Pgant7 – N-acetylgalactosaminyltransferase 7 in Drosophila melanogaster

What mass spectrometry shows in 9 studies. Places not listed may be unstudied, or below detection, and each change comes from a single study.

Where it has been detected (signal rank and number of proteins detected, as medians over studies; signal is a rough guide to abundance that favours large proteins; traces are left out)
- prepupa [#1100 of 6900 (1 study)]
- testis [#1300 of 5700 (1 study)]
- S2R+ cells [#1200 of 4200 (1 study)]
- larva [#1600 of 5100 (2 studies, 1300 to 1900)]
- head [#3200 of 5300 (3 studies, 680 to 3800)]

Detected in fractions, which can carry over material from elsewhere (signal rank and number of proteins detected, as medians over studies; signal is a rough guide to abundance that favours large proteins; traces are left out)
- S2 cells, lipid droplets [#970 of 4100 (1 study)]

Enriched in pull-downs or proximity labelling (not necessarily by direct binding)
- Golgi Mgat2-TurboID vs cytosolic V5-TurboID labeling [NeutrAvidin pull-downs of biotinylated proteins from fat body of Drosophila melanogaster larvae 0 h after wing imaginal disc ablation]: quantified only in Golgi Mgat2-TurboID (n=3)
- Golgi Mgat2-TurboID vs lacZ without TurboID [NeutrAvidin pull-downs of biotinylated proteins from fat body of Drosophila melanogaster larvae 0 h after wing imaginal disc ablation]: quantified only in Golgi Mgat2-TurboID (n=3)
- Golgi Mgat2-TurboID vs lacZ without TurboID [NeutrAvidin pull-downs of biotinylated proteins from fat body of non-ablated Drosophila melanogaster larvae, sampled at the 6 h time point]: quantified only in Golgi Mgat2-TurboID (n=3)